# DCLK1 (Serine/threonine-protein kinase DCLK1) in Macaca mulatta [F7CZB2]

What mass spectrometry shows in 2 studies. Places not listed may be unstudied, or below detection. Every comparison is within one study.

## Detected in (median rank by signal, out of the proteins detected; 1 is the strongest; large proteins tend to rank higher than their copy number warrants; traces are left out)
- hippocampus — rank 430 of 5800 (1 study)
- supramarginal gyrus — rank 470 of 6200 (1 study)
- superior temporal gyrus — rank 500 of 6000 (1 study)
- frontal pole — rank 540 of 6000 (1 study)
- hypothalamus — rank 670 of 6100 (1 study)
- entorhinal cortex — rank 690 of 1300 (1 study)
- dorsolateral prefrontal cortex — rank 650 of 1100 (1 study)
- primary visual cortex — rank 840 of 1200 (1 study)
- uterus — rank 2000 of 4800 (1 study)
- skin of back — rank 2700 of 5300 (1 study)
- pituitary gland — rank 3200 of 7200 (1 study)
- aortic arch — rank 2800 of 4800 (1 study)

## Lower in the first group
- elderly (23-27 years) vs juvenile (3 years) — frontal pole of the brain of female rhesus macaques — 1.7x (n=4)
- elderly (23-27 years) vs juvenile (3 years) — superior temporal gyrus of the brain of female rhesus macaques — 1.7x (n=4)
- elderly (23-27 years) vs juvenile (3 years) — supramarginal gyrus of the brain of female rhesus macaques — 1.6x (n=4)